Title: Rattus norvegicus Rho guanine nucleotide exchange factor 40 (Arhgef40)

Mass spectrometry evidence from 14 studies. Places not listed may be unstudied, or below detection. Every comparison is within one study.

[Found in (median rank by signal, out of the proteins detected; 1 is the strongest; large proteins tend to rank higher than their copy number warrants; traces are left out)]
  PC12 cells | #1800 of 3900 (1 study)
  heart primordium | #3400 of 7200 (1 study)
  bone marrow mesenchymal stromal cells | #3500 of 7300 (1 study)
  primitive heart tube | #3700 of 7100 (1 study)
  INS-1E cells | #4500 of 10000 (1 study)
  neurointermediate lobe of pituitary | #3900 of 7300 (2 studies, 3600 to 4200)
  cultured neuronal cells | #4000 of 6300 (1 study)
  spinal cord | #4300 of 6700 (2 studies, 3600 to 5000)
  hippocampus | #5000 of 8900 (2 studies, 4500 to 5600)

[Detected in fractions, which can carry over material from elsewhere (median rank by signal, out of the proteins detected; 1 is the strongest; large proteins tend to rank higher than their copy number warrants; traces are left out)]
  L6 myoblasts, membranes | #1000 of 6200 (1 study)
  INS-1E cells, nucleus | #2700 of 9300 (1 study)

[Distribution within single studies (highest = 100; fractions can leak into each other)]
  fractions of INS-1E cells: nucleus 100, cytoplasm 55, whole 46, membranes 44

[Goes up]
  Tbx18 transduction vs GFP transduction — neonatal rat ventricular myocytes in culture — 1.5-fold (n=5)

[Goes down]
  7-day myotubes vs undifferentiated myoblasts — membrane-enriched fraction of rat L6 myoblast cell line differentiated into myotubes — 1.5-fold (n=3)

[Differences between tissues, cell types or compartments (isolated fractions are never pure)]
  nucleus vs total lysate — Rattus norvegicus INS-1E cells — 2.1-fold higher (n=3)

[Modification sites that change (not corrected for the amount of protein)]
  S1079 phosphorylation (A0A0G2JZE7): hyperosmotic stress vs untreated — differentiated rat L6 myotubes — 3-fold higher (n=3)